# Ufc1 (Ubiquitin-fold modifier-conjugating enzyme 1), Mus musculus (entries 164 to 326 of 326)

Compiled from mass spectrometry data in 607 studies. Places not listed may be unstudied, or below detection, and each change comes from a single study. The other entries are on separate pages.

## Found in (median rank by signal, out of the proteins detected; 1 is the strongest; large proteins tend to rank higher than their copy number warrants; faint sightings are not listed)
* left atrium  rank 2200 of 5300 (2 studies, 2100 to 2400)
* blood progenitor cells  rank 2800 of 8300 (1 study)
* gastruloids  rank 2200 of 5000 (1 study)
* LM3 cells  rank 2300 of 5800 (1 study)
* lung adenocarcinoma cells  rank 2300 of 5500 (1 study)
* heart left ventricle  rank 2100 of 4600 (4 studies, 1700 to 3000)
* granulosa cells  rank 1800 of 3200 (1 study)
* blastocyst  rank 2100 of 4400 (3 studies, 1800 to 2600)
* cortex  rank 2000 of 4200 (3 studies, 1700 to 2100)
* primary hepatocytes  rank 2200 of 4900 (2 studies, 1500 to 2900)
* midbrain  rank 2200 of 5100 (1 study)
* neural stem cells  rank 2000 of 4000 (3 studies, 1500 to 2300)
* bone marrow pro/pre-B cells  rank 2000 of 4200 (1 study)
* pluripotent stem cells  rank 2600 of 7000 (1 study)
* naive CD4+ T cells  rank 1700 of 3100 (1 study)
* embryo head  rank 2700 of 7400 (1 study)
* lung neutrophils  rank 2000 of 4000 (2 studies, 1600 to 2400)
* lung fibroblasts  rank 2600 of 7100 (1 study)
* blood basophils  rank 1900 of 3700 (1 study)
* cultured hippocampal neurons  rank 2100 of 4400 (1 study)
* cortical thymic epithelial cells  rank 1700 of 2900 (1 study)
* intestinal epithelial cells  rank 2700 of 7300 (1 study)
* pericytes  rank 2300 of 5000 (1 study)
* pelvis  rank 2500 of 6100 (1 study)
* cerebrospinal fluid  rank 1700 of 2800 (1 study)
* N9 microglia  rank 2600 of 6300 (1 study)
* embryonic stem cells  rank 2300 of 5100 (22 studies, middle half 1800 to 2700)
* femur  rank 2600 of 6200 (1 study)
* NIH-3T3 cells  rank 2300 of 4900 (5 studies, 1200 to 3000)
* embryo  rank 2400 of 5400 (2 studies, 1800 to 3000)
* skin fibroblasts  rank 2400 of 5400 (1 study)
* thalamus  rank 3100 of 8800 (1 study)
* full-grown oocytes  rank 2000 of 3800 (2 studies, 1800 to 2300)
* blood plasma  rank 1600 of 2400 (1 study)
* hepatocytes  rank 2300 of 4900 (4 studies, 780 to 3700)
* head  rank 2500 of 5800 (1 study)
* immortalized macrophages  rank 2300 of 4900 (1 study)
* spinal cord  rank 2000 of 3400 (4 studies, 830 to 2200)
* B16 cells  rank 2500 of 5600 (1 study)
* spinal cord stem cell cultures  rank 2400 of 4900 (1 study)
* intestinal crypts  rank 2100 of 3800 (2 studies, 2000 to 2100)
* sperm  rank 2300 of 4600 (2 studies, 1900 to 2700)
* corpus callosum  rank 2500 of 5100 (2 studies, 2300 to 2600)
* T-cell blasts  rank 2200 of 4100 (1 study)
* spermatogonia  rank 2700 of 5900 (2 studies, 1900 to 3400)
* muscle  rank 2000 of 3500 (2 studies, 1900 to 2200)
* cecum  rank 2200 of 4200 (1 study)
* large intestine  rank 3000 of 7300 (1 study)
* testis  rank 2700 of 5900 (7 studies, 1900 to 3400)
* brain endothelial cells  rank 2400 of 4900 (4 studies, 1800 to 2900)
* forebrain  rank 3000 of 7600 (1 study)
* small intestine epithelium  rank 2400 of 4900 (1 study)
* calvaria  rank 2400 of 4600 (1 study)
* preMegE bone marrow progenitors  rank 2300 of 4200 (1 study)
* activated B cells  rank 3100 of 7800 (2 studies, 2700 to 3600)
* preCFU-E bone marrow progenitors  rank 2400 of 4400 (1 study)
* diaphragm  rank 2800 of 6100 (1 study)
* induced regulatory T cells  rank 2200 of 3800 (1 study)
* CLU177 cells  rank 2300 of 4100 (1 study)
* primary neurons  rank 3500 of 9200 (1 study)
* synovial fluid cells  rank 2000 of 3100 (1 study)
* dentate gyrus granule cell layer  rank 2200 of 3700 (1 study)
* bEnd.3 cells  rank 2700 of 5300 (2 studies, 2600 to 2800)
* cardiomyocytes  rank 2800 of 5800 (2 studies, 1800 to 3800)
* pancreatic cancer cells  rank 3100 of 7100 (1 study)
* cortico-hippocampal neurons  rank 2300 of 3800 (1 study)
* alveolar type 2 cells  rank 2300 of 3700 (1 study)
* cortical astrocytes  rank 3000 of 6500 (1 study)
* spleen B cells  rank 2900 of 5900 (2 studies, 2400 to 3400)
* KPK cells  rank 2300 of 3700 (1 study)
* hippocampal CA pyramidal cell layer  rank 2400 of 3800 (1 study)
* podocytes  rank 2900 of 5500 (2 studies, 2300 to 3600)
* prefrontal cortex  rank 3000 of 5600 (4 studies, 2200 to 3200)
* iKras PDAC cells  rank 2900 of 5100 (1 study)
* hepatoma cells  rank 3700 of 8600 (1 study)
* colon epithelium (Mus musculus with Citrobacter rodentium)  rank 3200 of 6300 (1 study)
* B16-F10 cells  rank 3500 of 7400 (1 study)
* Th17 cells  rank 3100 of 6000 (1 study)
* colon epithelial cells  rank 2800 of 4700 (5 studies, 1900 to 4200)
* round spermatids  rank 3200 of 6100 (2 studies, 3000 to 3500)
* blood myeloid cells  rank 3200 of 6000 (1 study)
* KP-1 cells  rank 2500 of 3600 (1 study)
* IMG microglial cells  rank 3700 of 7700 (2 studies, 3300 to 4200)
* forebrain excitatory neurons  rank 2900 of 4700 (1 study)
* LLC cells  rank 3100 of 5500 (1 study)
* CGR8 cells  rank 3300 of 6000 (1 study)
* fetal liver HSPCs  rank 2600 of 3800 (1 study)
* spinal cord neural stem cells  rank 3200 of 5400 (1 study)
* kidney medullary cells  rank 2900 of 4200 (1 study)
* marginal zone B cells  rank 3100 of 4900 (1 study)
* splenic marginal zone B cells  rank 3100 of 4900 (1 study)
* spermatocytes  rank 4000 of 7000 (1 study)
* mIMCD3 cells  rank 3600 of 5500 (1 study)

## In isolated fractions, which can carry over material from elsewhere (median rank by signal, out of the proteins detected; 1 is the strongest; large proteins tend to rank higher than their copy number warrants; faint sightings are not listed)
* MIN6 cells, culture medium  rank 180 of 1100 (1 study)
* brain microvessels, microvascular fragments  rank 870 of 9100 (1 study)
* gonadal white adipocytes, culture medium  rank 860 of 6900 (1 study)
* bone marrow neutrophils, neutrophil extracellular traps  rank 840 of 4600 (1 study)
* bone marrow, cytoplasm  rank 1100 of 7300 (1 study)
* striatum, synaptosomes  rank 1200 of 7800 (1 study)
* cortical neuron neurites, neurites  rank 930 of 4500 (1 study)
* bone marrow neutrophils, neutrophil extracellular traps (Mus musculus with SFTS virus)  rank 930 of 4200 (1 study)
* cortical cultures, culture medium (Mus musculus with Human alphaherpesvirus 1)  rank 740 of 2600 (1 study)
* skeletal muscle, soluble fraction  rank 820 of 3100 (1 study)
* gastrocnemius muscle, soluble fraction  rank 980 of 4300 (1 study)
* hippocampus, cytosol  rank 1300 of 7800 (1 study)
* primary hepatocytes, culture medium  rank 830 of 2900 (1 study)
* cerebral cortex, cytosol  rank 1500 of 8200 (1 study)
* bone marrow, membranes  rank 1500 of 8500 (1 study)
* embryonic stem cells, chromatin  rank 1500 of 7900 (1 study)
* small intestinal epithelial cells, cytosol  rank 1400 of 4900 (1 study)
* cortical neuron soma, soma  rank 1500 of 5800 (1 study)
* kidney, nuclear extract  rank 1800 of 7200 (1 study)
* mesothelial cells, membranes  rank 1700 of 6000 (1 study)
* lung, nuclear extract  rank 2000 of 7400 (1 study)
* liver, nuclear extract  rank 1900 of 6500 (1 study)
* cerebral cortex, synaptosomes  rank 2300 of 8100 (1 study)

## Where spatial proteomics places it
* endoplasmic reticulum and golgi apparatus  E14TG2a cells

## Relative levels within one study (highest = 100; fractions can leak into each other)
* small intestine 100, stomach 44, brain 38, gonadal adipose tissue 29, down to heart 13
* sciatic nerve 100, dorsal spinal cord 72, dorsal root ganglion 48, paw skin 42
* fractions of neural stem cells: cytosol 100, whole 54, nucleus 19

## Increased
* trametinib plus nintedanib (3 days) vs untreated — secreted proteins in concentrated culture supernatant of mouse 9091 pancreatic cancer cells — 1.5x (n=3)
* 24 h starvation vs untreated — cultured Kras-driven mouse cancer cells (PMXS vector control line) — 1.3x (n=3)
* 48 h vs 0 h — mouse embryonic stem cell-derived gastruloids — 1.6x (n=3)
* 72 h vs 0 h — mouse embryonic stem cell-derived gastruloids — 1.8x (n=3)
* 96 h vs 0 h — mouse embryonic stem cell-derived gastruloids — 1.7x (n=3)
* 120 h vs 0 h — mouse embryonic stem cell-derived gastruloids — 1.8x (n=3)
* heterozygous Chchd10 mutant knock-in vs wild type — heart tissue of mice — 1.3x (n=4)
* human aromatase overexpression (AROM+) vs wild type — testis of 11-month-old male mice — 1.6x (n=3)

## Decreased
* insulin (10 nM, 6 h) vs untreated — conditioned serum-free medium of differentiated C2C12 myotubes — 1.7x (n=5)
* wild-type C. rodentium-attached cells (6 dpi) vs uninfected — EpCAM+ colonic epithelial cells sorted from distal colon of C57BL/6 mice — 1.7x (n=3)
* CRM12 C. rodentium-attached cells (6 dpi) vs uninfected — EpCAM+ colonic epithelial cells sorted from distal colon of C57BL/6 mice — 1.6x (n=3)
* C. rodentium-attached vs non-attached cells, CRM12 infection at 6 dpi — EpCAM+ colonic epithelial cells sorted from distal colon of C57BL/6 mice — 1.4x (n=3)
* CYLD-deficient vs wild-type, day 3 of reprogramming — mouse embryonic fibroblasts and early iPSC colonies during reprogramming with Yamanaka factors — 2.8x (n=3)
* CYLD-deficient vs wild-type, day 4 of reprogramming — mouse embryonic fibroblasts and early iPSC colonies during reprogramming with Yamanaka factors — 3.2x (n=3)
* 72 h of epiblast-like cell induction vs untreated — mouse embryonic stem cells (E14TG2a) differentiated towards epiblast-like cells — 1.5x (n=4)
* 8 weeks high-fat diet vs 8 weeks regular chow — epididymal visceral white adipose tissue of mice — 5.2x (n=5)
* COX10 knockout vs wild type — gastrocnemius muscle of adult male mice — 1.6x (n=3)
* AML1-ETO-driven vs MLL-AF9-driven leukemia — leukemia stem cell-enriched GFP+Kit+ bone marrow cells from mice transplanted with LSK cells transduced with an oncogene — 1.5x (n=4)
* liver-specific Lonp1 knockout vs wild type — liver of mice — 1.6x (n=3)
* osmotic stress (sucrose 450 mosm/L, 24 h) vs control medium, both Bpgm knockdown — mouse embryonic fibroblast (MEF) cells — 2x (n=5)
* P0 vs E17 — neocortex lysate of CD-1 mice — 1.6x (n=3)
* valinomycin vs vehicle — mouse NIH-3T3 fibroblasts — 2.3x (n=3)
* postnatal day 5 vs day 2 — oocytes isolated from mouse ovaries — 2x (n=6)
* postnatal day 10 vs day 5 — oocytes isolated from mouse ovaries — 1.6x (n=6)
* postnatal day 15 vs day 10 — oocytes isolated from mouse ovaries — 1.7x (n=6)
* postnatal day 21 vs day 15 — oocytes isolated from mouse ovaries — 1.6x (n=6)

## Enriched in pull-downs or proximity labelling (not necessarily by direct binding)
* FZD4-BioID pull-down vs GFP-BioID pull-down — streptavidin pull-downs of V5-FZD4-BioID from mouse bEnd.3 brain endothelial cells vs streptavidin pull-downs of GFP-BioID from mouse bEnd.3 brain endothelial cells — quantified only in FZD4 bait (n=2)
* LysoTag lysosome IP vs mock IP, VPS35 D620N — anti-HA pull-downs from immortalized mouse embryonic fibroblasts — quantified only in D620N lysosome IP (n=6)
* hydroxylamine-treated vs no-hydroxylamine control, untreated cells — acyl-biotin exchange pull-downs from immortalized mouse bone marrow-derived macrophages — 3.8x (n=3)
* hydroxylamine-treated vs no-hydroxylamine control, LPS-stimulated cells — acyl-biotin exchange pull-downs from immortalized mouse bone marrow-derived macrophages — 3.5x (n=3)

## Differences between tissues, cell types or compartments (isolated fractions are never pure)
* brain capillary fraction vs whole brain lysate — Mus musculus — 7x lower (n=4)
* isolated brain endothelial cells vs full brain tissue — Mus musculus — 1.5x lower (n=4)
* secretory progenitors and deep crypt secretory cells vs stem cells — Mus musculus — 2.2x higher (n=3)
* dorsal spinal cord vs dorsal root ganglia — Mus musculus — 1.5x higher (n=6)
* kidney vs liver, ZT10 — Mus musculus nuclear extract — 2.2x lower (n=3)
* liver vs brain — Mus musculus — 1.4x higher (n=2)
* lung vs liver, ZT10 — Mus musculus nuclear extract — 2x lower (n=3)
* nucleus vs whole cell input — mouse neural stem cells — 2.8x lower (n=4)
* nucleus vs cytosol — mouse neural stem cells — 4.8x lower (n=4)
* pDC vs cDC2 — Mus musculus — 2.6x higher (n=4)
* podocytes vs endothelial cells — Mus musculus — 1.7x higher (n=5)
* TIS vs parental cell lysate — Mus musculus T-cell blasts — 1.7x higher (n=3)
* tendon vs central muscle — soleus muscle of mice, dissected into parts — 2.9x lower (n=4)